== Ndufb8 (NADH dehydrogenase [ubiquinone] 1 beta subcomplex subunit 8, mitochondrial) in Rattus norvegicus ==

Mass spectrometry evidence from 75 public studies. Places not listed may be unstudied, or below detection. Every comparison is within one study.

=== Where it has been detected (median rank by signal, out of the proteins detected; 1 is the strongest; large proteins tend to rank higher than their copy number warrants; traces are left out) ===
kidney tubules; rank 220 of 5900 (1 study)
cerebral cortex; rank 200 of 3900 (1 study)
left ventricle; rank 300 of 5400 (1 study)
cerebellar white matter; rank 290 of 4900 (1 study)
cerebellum molecular layer; rank 330 of 5100 (1 study)
glomerulus; rank 380 of 6200 (1 study)
heart left ventricle; rank 320 of 3300 (5 studies, 200 to 720)
plantaris muscle; rank 200 of 1100 (1 study)
heart; rank 280 of 2100 (9 studies, middle half 230 to 350)
primary hepatocytes; rank 360 of 2200 (1 study)
right ventricle; rank 620 of 5300 (1 study)
spinal dorsal horn; rank 460 of 1700 (1 study)
medial amygdala; rank 760 of 4500 (1 study)
cortical neurons; rank 810 of 4700 (1 study)
hippocampus; rank 800 of 4400 (9 studies, middle half 560 to 1100)
nucleus accumbens; rank 940 of 5900 (2 studies, 710 to 1200)
right atrium; rank 940 of 5700 (1 study)
spinal cord; rank 1000 of 6700 (2 studies, 990 to 1100)
brain; rank 730 of 3300 (5 studies, 180 to 1200)
left atrium; rank 950 of 5600 (1 study)
kidney; rank 1000 of 5100 (3 studies, 650 to 1400)
atrial cardiomyocytes; rank 1000 of 4400 (1 study)
cardiomyocytes; rank 1000 of 4000 (3 studies, 270 to 2500)
neocortex; rank 930 of 3300 (1 study)
colon; rank 700 of 1800 (1 study)
biotube graft; rank 690 of 1600 (1 study)
skeletal muscle; rank 1000 of 3400 (1 study)
submandibular gland; rank 1400 of 4700 (1 study)
bone marrow mesenchymal stromal cells; rank 1700 of 7300 (1 study)
liver; rank 1300 of 3700 (5 studies, 980 to 1500)
spermatocytes; rank 1400 of 4300 (1 study)
ovary; rank 1100 of 2400 (1 study)
spermatids; rank 1500 of 4200 (1 study)
INS-1 cells; rank 1600 of 4600 (1 study)
medial prefrontal cortex; rank 1700 of 4500 (1 study)
cardiac fibroblasts; rank 1500 of 2800 (1 study)
Sertoli cells; rank 2000 of 4400 (1 study)
INS-1E cells; rank 2600 of 6300 (2 studies, 1500 to 3700)
thymus; rank 2000 of 3800 (1 study)
frontal cortex; rank 2500 of 5800 (2 studies, 890 to 4200)
primitive heart tube; rank 2900 of 7100 (1 study)
testis; rank 2200 of 4400 (2 studies, 1800 to 2700)
astrocytes; rank 2100 of 3700 (1 study)
NR8383 cells; rank 3000 of 6000 (1 study)
neurointermediate lobe of pituitary; rank 3600 of 7400 (2 studies, 2800 to 4400)
heart primordium; rank 4300 of 7200 (1 study)

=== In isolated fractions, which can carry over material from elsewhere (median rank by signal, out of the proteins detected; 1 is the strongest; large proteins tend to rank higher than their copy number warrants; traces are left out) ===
heart, mitochondria; rank 150 of 790 (1 study)
INS-1E cells, nucleus; rank 530 of 9300 (1 study)
striatum, membranes; rank 490 of 2400 (1 study)
right ventricle, mitochondria; rank 580 of 2500 (1 study)
hippocampus, synaptosomes; rank 540 of 2100 (1 study)
liver, microsomes; rank 930 of 5400 (1 study)
L6 myoblasts, membranes; rank 1300 of 6200 (1 study)
hippocampus, synaptoneurosomes; rank 1100 of 3800 (1 study)
INS-1E cells, membranes; rank 2100 of 9300 (1 study)

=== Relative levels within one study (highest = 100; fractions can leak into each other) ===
left ventricle 100, right ventricle 30, left atrium 17, right atrium 10
kidney 100, skeletal muscle 78, testis 22, lung 9
fractions of INS-1E cells: nucleus 100, membranes 9, whole 4

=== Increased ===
Torin1 vs untreated, wild type — rat RCS chondrosarcoma cells — 1.8x (n=4)

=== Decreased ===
7-day myotubes vs undifferentiated myoblasts — membrane-enriched fraction of rat L6 myoblast cell line differentiated into myotubes — 1.5x (n=3)
Tbx18 transduction vs GFP transduction — neonatal rat ventricular myocytes in culture — 1.4x (n=5)

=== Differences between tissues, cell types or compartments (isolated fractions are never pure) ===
brain vs liver — Rattus norvegicus — 1.8x higher (n=3)
cardiac fibroblasts vs cardiomyocytes — Rattus norvegicus — 2x lower (n=3)
membrane fraction vs total lysate — Rattus norvegicus INS-1E cells — 1.6x higher (n=3)
nucleus vs total lysate — Rattus norvegicus INS-1E cells — 19x higher (n=3)
kidney vs liver — Rattus norvegicus — 1.7x higher (n=3)
tubules vs glomeruli, after ex vivo perifusion — Rattus norvegicus — 2.6x higher (n=3)
left atrium vs left ventricle — heart tissue of rats — 6x lower (n=3)
lung vs kidney — Rattus norvegicus — 11x lower (n=4)
testis vs kidney — Rattus norvegicus — 4.5x lower (n=4)
testis vs liver — Rattus norvegicus — 1.9x lower (n=3)